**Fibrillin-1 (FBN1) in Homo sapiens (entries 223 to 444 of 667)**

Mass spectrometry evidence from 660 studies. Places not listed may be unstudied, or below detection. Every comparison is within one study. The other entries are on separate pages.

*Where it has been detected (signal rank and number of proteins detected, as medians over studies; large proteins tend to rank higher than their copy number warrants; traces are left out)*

  HFFF-TERT fibroblasts (Homo sapiens with Human betaherpesvirus 5) | no. 1300 of 7000 (2 studies, 140 to 2500)
  mesenchymal stem cells | no. 1100 of 4800 (4 studies, 32 to 2300)
  dermal fibroblasts | no. 1200 of 5700 (9 studies, middle half 730 to 1200)
  cardiac organoids | no. 1100 of 5200 (2 studies, 870 to 1400)
  lung endothelial cells | no. 1500 of 8500 (1 study)
  proximal tubular epithelial cells | no. 1300 of 6400 (1 study)
  myoblasts | no. 830 of 2700 (2 studies, 710 to 960)
  myotubes | no. 780 of 2300 (2 studies, 600 to 960)
  dental pulp stem cells | no. 1100 of 4400 (1 study)
  ileal surface epithelium | no. 530 of 1100 (1 study)
  liver | no. 1100 of 4700 (19 studies, middle half 610 to 1800)
  kidney organoids | no. 1000 of 3800 (2 studies, 940 to 1100)
  astrocytes | no. 1200 of 4800 (2 studies, 220 to 2100)
  synovial fibroblasts | no. 1100 of 4100 (2 studies, 1000 to 1100)
  epidermis | no. 870 of 2600 (1 study)
  HUVEC | no. 1500 of 7500 (4 studies, 750 to 3800)
  iPSC-derived myoblasts | no. 1300 of 5700 (1 study)
  iPSC-derived endothelial cells | no. 1400 of 6700 (1 study)
  high-grade glioma | no. 1200 of 4600 (1 study)
  iPSC-derived skeletal muscle cells | no. 600 of 1200 (1 study)
  cultured adipocytes | no. 1400 of 6000 (1 study)
  skin fibroblasts | no. 1200 of 4300 (8 studies, middle half 430 to 1300)
  pancreatic stellate cells | no. 580 of 1000 (1 study)
  myoblasts (Homo sapiens with Zika virus) | no. 1000 of 3300 (1 study)
  BJ-5ta cells | no. 1500 of 6400 (1 study)
  teratoma | no. 1100 of 3400 (1 study)
  cancer-associated fibroblasts | no. 1500 of 6400 (1 study)
  SCC13 cells | no. 1300 of 4400 (1 study)
  fibroblasts | no. 1500 of 5700 (6 studies, 180 to 1700)
  meibomian gland carcinoma cells | no. 1200 of 3800 (1 study)
  pericytes | no. 1600 of 6500 (1 study)
  HFFF-TERT fibroblasts | no. 1700 of 6900 (2 studies, 280 to 3100)
  follicular fluid | no. 640 of 980 (1 study)
  BT-549 cells | no. 1800 of 7000 (3 studies, 630 to 2200)
  drain fluid | no. 780 of 1300 (1 study)
  DKFZ-BT66 cells | no. 1700 of 5700 (1 study)
  glioblastoma | no. 1900 of 6800 (4 studies, 610 to 4900)
  1321N1 cells | no. 2400 of 11000 (1 study)
  iPSC-derived astrocytes (Homo sapiens with JC polyomavirus) | no. 2000 of 7600 (1 study)
  HFFF2 cells (Homo sapiens with Human betaherpesvirus 5) | no. 1900 of 6800 (1 study)
  stem cell-derived cardiomyocyte aggregates | no. 1500 of 4000 (1 study)
  RPE1 cells | no. 1500 of 4200 (2 studies, 1100 to 2000)
  HFFF-TERT fibroblasts (Homo sapiens with Vaccinia virus) | no. 2000 of 6900 (2 studies, 310 to 3700)
  thrombus | no. 1200 of 2300 (1 study)
  NCH82 cells | no. 1300 of 2600 (1 study)
  hippocampus | no. 1700 of 4700 (2 studies, 960 to 2500)
  bone marrow mesenchymal stem cells | no. 1900 of 5500 (2 studies, 1600 to 2200)
  HFF-1 cells | no. 1900 of 5400 (3 studies, 1500 to 2200)
  aortic smooth muscle cells | no. 2000 of 5300 (1 study)
  brainstem | no. 1800 of 4000 (1 study)
  Hs 578T cells | no. 2100 of 5600 (2 studies, 1200 to 3000)
  olfactory bulb | no. 1600 of 3300 (1 study)
  surgical drain fluid | no. 1200 of 1700 (1 study)
  olfactory neuroepithelial cells | no. 1600 of 2900 (1 study)
  WI-38 cells | no. 1500 of 2500 (1 study)
  dorsolateral prefrontal cortex | no. 1500 of 2800 (1 study)
  iPSC-derived midbrain progenitor cells | no. 2400 of 6700 (1 study)
  TIG-3 cells | no. 2500 of 6700 (1 study)
  KGN cells | no. 2000 of 4100 (3 studies, 1700 to 2600)
  AC16 cells (Homo sapiens with Severe acute respiratory syndrome coronavirus 2) | no. 2100 of 4400 (1 study)
  bile duct | no. 1600 of 2800 (2 studies, 44 to 3200)
  adipose-derived stem cells | no. 1700 of 3100 (1 study)
  podocytes | no. 1600 of 2700 (2 studies, 1400 to 1800)
  neural stem cell spheroids | no. 1700 of 2600 (1 study)
  bone marrow stromal stem cells | no. 2000 of 3700 (1 study)
  CA1 region of hippocampus | no. 2400 of 5300 (1 study)
  HFF-1 cells (Homo sapiens with Monkeypox virus) | no. 1800 of 3000 (1 study)
  perirhinal cortex | no. 2300 of 4900 (1 study)
  BJ fibroblasts | no. 1600 of 2500 (1 study)
  osteosarcoma cells | no. 2800 of 7100 (1 study)
  kidney cortex | no. 2300 of 4600 (2 studies, 780 to 3800)
  cerebral organoids | no. 2600 of 6100 (7 studies, 820 to 3400)
  HLE-B3 cells | no. 2300 of 4600 (1 study)
  liver sinusoidal endothelial cells | no. 2800 of 6800 (1 study)
  urothelial cells | no. 3000 of 7500 (1 study)
  HFF-1 cells (Homo sapiens with Human betaherpesvirus 5) | no. 2400 of 5100 (1 study)
  brainstem organoids | no. 1900 of 3000 (1 study)
  cardiac microtissues | no. 1900 of 2800 (1 study)
  brain microvascular endothelial cells | no. 2500 of 5100 (2 studies, 2400 to 2600)
  iPSC-derived cardiomyocytes | no. 3300 of 8800 (2 studies, 2300 to 4400)
  HT-1080 cells | no. 3400 of 8900 (1 study)
  urothelial cells (Homo sapiens with BK polyomavirus) | no. 3200 of 7500 (1 study)
  glioma stem cells | no. 3400 of 8500 (2 studies, 1700 to 5100)
  cholangiocytes | no. 3200 of 7500 (1 study)
  IMR-90 cells | no. 3200 of 7500 (1 study)
  SaOS-2 cells | no. 3100 of 7000 (1 study)
  MDA-MB-231 cells | no. 3400 of 7900 (2 studies, 1200 to 5500)
  NCI-H1650 cells | no. 2200 of 3300 (1 study)
  JJN-3 cells | no. 3500 of 8400 (1 study)
  fibroblasts (Homo sapiens with human cytomegalovirus) | no. 3100 of 6600 (1 study)
  dermal microvascular endothelial cells | no. 3200 of 6500 (1 study)
  hippocampal graft (Homo sapiens with Mus musculus) | no. 3500 of 7600 (1 study)
  HK-2 cells (Homo sapiens with Severe acute respiratory syndrome coronavirus 2) | no. 2600 of 4300 (1 study)
  brain organoids (Homo sapiens with Oropouche virus) | no. 2900 of 5200 (1 study)
  bone marrow mesenchymal progenitor cells | no. 2400 of 3500 (1 study)
  umbilical vein endothelial cells | no. 3000 of 5400 (3 studies, 1100 to 3600)
  D283 Med cells | no. 4300 of 9600 (1 study)
  anterior lens capsule | no. 3300 of 5500 (1 study)
  EA.hy926 cells | no. 3900 of 7900 (2 studies, 2900 to 5000)
  testis | no. 3400 of 5700 (1 study)
  tumor pericytes | no. 3500 of 5600 (1 study)
  PEO1 cells | no. 3800 of 6300 (1 study)
  giant cell tumor of bone cells | no. 4000 of 7000 (1 study)
  AML cells | no. 3800 of 6000 (1 study)
  Huh7 cells | no. 3800 of 6200 (1 study)
  NCI-H292 cells | no. 3800 of 6000 (1 study)
  Jurkat cells | no. 4300 of 7600 (2 studies, 3000 to 5700)
  prefrontal cortex | no. 5000 of 8500 (1 study)
  SK-MEL-28 cells | no. 6500 of 11000 (1 study)
  PC-3 cells | no. 6100 of 9000 (1 study)
  induced pluripotent stem cells | no. 6400 of 9600 (1 study)
  embryoid bodies | no. 6600 of 9500 (1 study)

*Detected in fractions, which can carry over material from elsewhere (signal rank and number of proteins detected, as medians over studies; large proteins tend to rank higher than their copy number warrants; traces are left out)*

  placenta, extracellular matrix | no. 1 of 1100 (1 study)
  stromal vascular fraction, extracellular vesicles | no. 1 of 390 (1 study)
  adipocytes, extracellular vesicles | no. 2 of 920 (1 study)
  anterior tibialis tendon, interfascicular matrix | no. 1 of 110 (1 study)
  cancer-associated fibroblasts, culture medium | no. 7 of 4100 (1 study)
  dermis, salt-extractable matrix | no. 3 of 640 (1 study)
  ovary, extracellular matrix-enriched fraction | no. 2 of 220 (1 study)
  dermal fibroblasts, microfibrils | no. 3 of 270 (1 study)
  Achilles tendon, interfascicular matrix | no. 2 of 95 (1 study)
  lung, extracellular vesicles | no. 9 of 1800 (1 study)
  cardiac fibroblasts, culture medium | no. 3 of 160 (1 study)
  fallopian tube, extracellular matrix-enriched fraction | no. 3 of 120 (1 study)
  fimbria, extracellular matrix-enriched fraction | no. 3 of 110 (1 study)
  stem cells from human exfoliated deciduous teeth, culture medium | no. 13 of 2100 (1 study)
  pancreatic stellate cells, culture medium | no. 13 of 2100 (1 study)
  skin, cellular extract | no. 11 of 1500 (1 study)
  palmar fascia, decellularized extracellular matrix | no. 6 of 430 (1 study)
  glioblastoma cells, culture medium | no. 15 of 2400 (1 study)
  lung fibroblasts, extracellular matrix | no. 11 of 850 (1 study)
  brain tumor, extracellular matrix | no. 7 of 340 (1 study)
  dental pulp stem cells, culture medium | no. 20 of 2300 (1 study)
  lung, extracellular matrix | no. 8 of 320 (1 study)
  mesenchymal stem cells, culture medium | no. 14 of 950 (1 study)
  skin, soluble ECM extract | no. 12 of 700 (1 study)
  omentum, extracellular matrix | no. 13 of 730 (1 study)
  brain microvessels, microvessels | no. 20 of 1600 (1 study)
  left ventricle, extracellular matrix | no. 7 of 190 (1 study)
  HUVEC, culture medium | no. 29 of 3100 (1 study)
  bone marrow mesenchymal stromal cells, culture medium | no. 18 of 1100 (2 studies, 12 to 23)
  mesenchymal stromal cells, extracellular vesicles | no. 25 of 2200 (1 study)
  lung scaffold, decellularized extracellular matrix | no. 12 of 480 (1 study)
  endometrial stromal cells, culture medium | no. 14 of 620 (1 study)
  WI-26 fibroblasts, culture medium | no. 27 of 2000 (1 study)
  osteochondral explant culture medium, culture medium | no. 13 of 450 (1 study)
  iPSC-derived astrocytes, culture medium | no. 36 of 3100 (1 study)
  breast fibroblasts, extracellular vesicles | no. 22 of 1100 (1 study)
  HS-5 cells, culture medium | no. 29 of 1900 (1 study)
  H1650 cells, culture medium | no. 18 of 730 (1 study)
  adipocytes, culture medium | no. 27 of 1600 (1 study)
  cerebellum, extracellular matrix | no. 14 of 390 (1 study)
  MDA-MB-231 cells, culture medium | no. 37 of 2700 (3 studies, 8 to 81)
  blood vessel organoids, secretome | no. 19 of 510 (1 study)
  vascular smooth muscle cells, extracellular matrix | no. 19 of 480 (1 study)
  LN-308 cells, culture medium | no. 29 of 1100 (1 study)
  IMR-90 cells, culture medium | no. 15 of 270 (1 study)
  prefrontal cortex, extracellular matrix | no. 17 of 350 (1 study)
  hippocampus, extracellular matrix | no. 22 of 500 (1 study)
  amniotic mesenchymal stem cells, culture medium | no. 31 of 970 (1 study)
  fibroblasts, culture medium | no. 23 of 510 (2 studies, 7 to 39)
  anterior tibialis tendon, fascicles | no. 9 of 78 (1 study)
  H2228 cells, culture medium | no. 38 of 1300 (1 study)
  glomerulus, extracellular matrix-enriched fraction | no. 35 of 1100 (1 study)
  cerebral cortex, microvessels | no. 84 of 6100 (1 study)
  ASC52telo cells, extracellular vesicles | no. 66 of 3700 (1 study)
  dermal fibroblasts, culture medium | no. 27 of 540 (3 studies, 8 to 50)
  amniotic epithelial cells, culture medium | no. 35 of 890 (1 study)
  breast, extracellular matrix | no. 29 of 540 (1 study)
  palmar fascia, culture medium | no. 15 of 140 (1 study)
  adipose-derived mesenchymal stem cells, culture medium | no. 21 of 270 (1 study)
  metastatic melanoma tissue, extracellular vesicles | no. 100 of 6000 (1 study)
  bone marrow mesenchymal stem cells, culture medium | no. 36 of 760 (2 studies, 20 to 53)
  breast adipose tissue, extracellular vesicles | no. 66 of 2300 (1 study)
  cardiac progenitor cells, extracellular vesicles | no. 47 of 1100 (1 study)
  angular gyrus, sarkosyl-insoluble fraction | no. 130 of 7500 (1 study)
  aortic valve, core matrisome extract | no. 41 of 740 (1 study)
  adipose-derived stem cells, culture medium | no. 41 of 700 (1 study)
  appendix, lysosome-enriched fraction | no. 73 of 2100 (1 study)
  iPSC-derived cardiac fibroblast matrix, decellularized extracellular matrix | no. 120 of 5700 (1 study)
  SUIT-2 cells, culture medium | no. 74 of 1900 (1 study)
  RPE1 cells, DNA-protein cross-links | no. 82 of 2200 (1 study)
  myotubes, culture medium | no. 92 of 2500 (1 study)
  HUVEC, extracellular matrix deposit | no. 79 of 1700 (1 study)
  RPE-1 cells, culture medium | no. 22 of 130 (1 study)
  lung cancer cell lines, culture medium | no. 130 of 4100 (1 study)
  adipose-derived mesenchymal stromal cells, culture medium | no. 60 of 870 (4 studies, 23 to 110)
  Kelly cells, culture medium | no. 57 of 690 (1 study)
  cancer-associated myofibroblasts, culture medium | no. 71 of 1000 (1 study)
  HEK293 cells, culture medium | no. 120 of 2500 (1 study)
  NALM-6 cells, SMA-resistant membranes | no. 60 of 580 (1 study)
  brain, sarkosyl-insoluble fraction | no. 120 of 2500 (1 study)
  brain microvascular endothelial cells, extracellular vesicles | no. 120 of 2200 (2 studies, 110 to 130)
  fibroblasts, organelles (Homo sapiens with Murine respirovirus) | no. 220 of 6700 (1 study)
  kidney tubulointerstitium, extracellular matrix-enriched fraction | no. 100 of 1500 (1 study)
  hTERT-RPE1 cells, culture medium | no. 63 of 540 (1 study)
  fibroblasts, organelles | no. 230 of 6700 (1 study)
  LN-18 cells, culture medium | no. 67 of 510 (1 study)
  NB-19 cells, culture medium | no. 84 of 750 (1 study)
  engineered vascular tissue, ECM-enriched extract (guanidine) | no. 270 of 7800 (1 study)
  mesenchymal progenitors, culture medium | no. 46 of 190 (1 study)
  iPSC-derived cardiomyocytes, culture medium | no. 140 of 1500 (1 study)
  dermal fibroblasts, extracellular matrix | no. 130 of 1400 (1 study)
  mesenchymal stromal cells, culture medium | no. 43 of 150 (1 study)
  AC16 cells, extracellular vesicles | no. 170 of 2000 (1 study)
  3D bone model, culture medium | no. 180 of 2300 (1 study)
  pancreatic cancer cell lines, culture medium | no. 250 of 4100 (1 study)
  lung, insoluble fraction | no. 140 of 1400 (1 study)
  HEK293T cells, culture medium | no. 170 of 1600 (1 study)
  endothelial cells, extracellular vesicles | no. 150 of 1100 (1 study)
  H1703 cells, culture medium | no. 150 of 1100 (1 study)
  keratinocytes, culture medium | no. 160 of 1200 (1 study)
  J82 cells, extracellular matrix | no. 100 of 430 (1 study)
  saliva, extracellular vesicles | no. 170 of 1100 (1 study)
  spinal cord, insoluble fraction | no. 130 of 690 (1 study)
  HPDE cells, culture medium | no. 230 of 2000 (1 study)
  lung, soluble fraction | no. 240 of 2300 (1 study)
  aqueous humor, depleted of abundant proteins | no. 120 of 530 (1 study)
  amniotic fluid, depleted of abundant proteins (Homo sapiens with Human cytomegalovirus) | no. 160 of 960 (1 study)
  T24 cells, extracellular matrix | no. 160 of 880 (1 study)
  HFFF-TERT fibroblasts, cell surface | no. 190 of 1200 (1 study)
  aorta, anion exchange early peak | no. 180 of 1200 (1 study)